PC O-24:0

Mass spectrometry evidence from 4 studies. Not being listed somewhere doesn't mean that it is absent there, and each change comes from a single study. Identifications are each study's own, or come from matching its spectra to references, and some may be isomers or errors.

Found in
- blood plasma (Mus musculus)	1 study
- cerebral cortex (Mus musculus)	1 study
- blood plasma (Rattus norvegicus)	1 study
- cultured cells (Trypanosoma brucei brucei)	1 study

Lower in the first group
- MMV688279 (0.5 µM, 5 h) vs DMSO [cultured bloodstream-form Trypanosoma brucei brucei strain 427 cells]: 2.7x (n=4)
- MMV688776 (0.5 µM, 5 h) vs DMSO [cultured bloodstream-form Trypanosoma brucei brucei strain 427 cells]: 2.6x (n=3)
- MMV688796 (0.5 µM, 5 h) vs DMSO [cultured bloodstream-form Trypanosoma brucei brucei strain 427 cells]: 2.9x (n=3)
- MMV688797 (0.5 µM, 5 h) vs DMSO [cultured bloodstream-form Trypanosoma brucei brucei strain 427 cells]: 2.3x (n=4)
- MMV688958 (0.5 µM, 5 h) vs DMSO [cultured bloodstream-form Trypanosoma brucei brucei strain 427 cells]: 2.4x (n=4)